Title: Gng12 (Guanine nucleotide-binding protein subunit gamma) in Rattus norvegicus

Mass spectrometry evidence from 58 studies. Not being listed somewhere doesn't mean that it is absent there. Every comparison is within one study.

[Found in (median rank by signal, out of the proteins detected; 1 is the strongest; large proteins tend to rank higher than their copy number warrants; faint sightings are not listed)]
kidney tubules  rank 300 of 5900 (1 study)
glomerulus  rank 330 of 6200 (1 study)
trigeminal ganglion  rank 390 of 4800 (1 study)
bone marrow mesenchymal stromal cells  rank 540 of 7300 (1 study)
spinal cord  rank 530 of 6700 (2 studies, 370 to 700)
urine  rank 300 of 1900 (1 study)
cerebral cortex  rank 450 of 3900 (1 study)
spinal dorsal horn  rank 380 of 1700 (1 study)
lung  rank 840 of 7600 (2 studies, 270 to 1400)
brain  rank 670 of 3600 (4 studies, 320 to 1100)
cerebellar white matter  rank 800 of 4900 (1 study)
neocortex  rank 760 of 3300 (1 study)
atrial cardiomyocytes  rank 940 of 4400 (1 study)
INS-1E cells  rank 1500 of 10000 (1 study)
hippocampus  rank 1100 of 4800 (7 studies, 500 to 2200)
ependymal cells  rank 540 of 1100 (1 study)
kidney  rank 1200 of 5100 (3 studies, 680 to 1500)
colon  rank 760 of 1800 (1 study)
oligodendrocyte precursor cells  rank 1100 of 3400 (1 study)
heart  rank 1300 of 4400 (5 studies, 1100 to 2700)
cerebellum molecular layer  rank 1500 of 5100 (1 study)
blood  rank 820 of 1400 (1 study)
INS-1 cells  rank 1600 of 4600 (1 study)
left ventricle  rank 1800 of 5400 (1 study)
nucleus accumbens  rank 1900 of 5900 (2 studies, 800 to 3000)
right ventricle  rank 1800 of 5300 (1 study)
submandibular gland  rank 1800 of 4700 (1 study)
frontal cortex  rank 2100 of 5800 (2 studies, 480 to 3700)
heart left ventricle  rank 1600 of 3300 (3 studies, 870 to 2000)
right atrium  rank 2200 of 5700 (1 study)
cardiomyocyte-neuron co-culture  rank 1500 of 2500 (1 study)
liver  rank 2000 of 4200 (4 studies, 720 to 4900)
astrocytes  rank 2000 of 3700 (1 study)
left atrium  rank 2500 of 5600 (1 study)
testis  rank 2200 of 4400 (2 studies, 2000 to 2400)
thymus  rank 2200 of 3800 (1 study)
RCS cells  rank 2100 of 3400 (1 study)
NR8383 cells  rank 2900 of 6000 (1 study)
skeletal muscle  rank 2300 of 3400 (1 study)
neurointermediate lobe of pituitary  rank 3600 of 7400 (2 studies, 3200 to 4100)
medial prefrontal cortex  rank 3100 of 4500 (1 study)

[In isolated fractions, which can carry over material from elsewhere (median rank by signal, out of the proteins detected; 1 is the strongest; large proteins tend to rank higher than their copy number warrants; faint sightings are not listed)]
kidney, mitochondria  rank 120 of 810 (1 study)
INS-1E cells, nucleus  rank 1000 of 9300 (1 study)
striatum, membranes  rank 570 of 2400 (1 study)
INS-1E cells, membranes  rank 1200 of 9300 (1 study)
liver, microsomes  rank 1200 of 5400 (1 study)

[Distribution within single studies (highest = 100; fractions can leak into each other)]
kidney 100, lung 94, testis 45, skeletal muscle 38
microvascular fragment spheroids 100, angiotumoroids 90, tumor cell spheroids 32
fractions of INS-1E cells: nucleus 100, membranes 55, whole 45, cytoplasm 5

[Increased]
angiotumoroid (tumor cells plus microvascular fragments) vs tumor cell spheroid — angiotumoroids of primary rat breast tumor cells co-cultured with adipose-derived microvascular fragments in low-attachment culture vs spheroids of primary rat breast tumor cells grown in low-attachment culture — 2.6x (n=4)
6 days of differentiation vs undifferentiated — primary oligodendrocyte precursor cells from neonatal rat cortex, differentiated in culture — 1.8x (n=2)

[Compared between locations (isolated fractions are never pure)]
brain vs liver — Rattus norvegicus — 7.4x higher (n=3)
defect callus with scaffold vs contralateral bone, non-diabetic rats, 21 days — femoral bone tissue of rats — 1.4x higher (n=4)
defect callus with scaffold vs contralateral bone, diabetic rats, 21 days — femoral bone tissue of rats — 1.6x higher (n=4)
cytoplasm vs total lysate — Rattus norvegicus INS-1E cells — 13x lower (n=3)
nucleus vs total lysate — Rattus norvegicus INS-1E cells — 2.1x higher (n=3)
kidney vs liver — Rattus norvegicus — 3.6x higher (n=3)
left atrium vs left ventricle — heart tissue of rats — 2.1x lower (n=3)
leg muscle vs kidney — Rattus norvegicus — 2.3x lower (n=4)
testis vs kidney — Rattus norvegicus — 2.2x lower (n=4)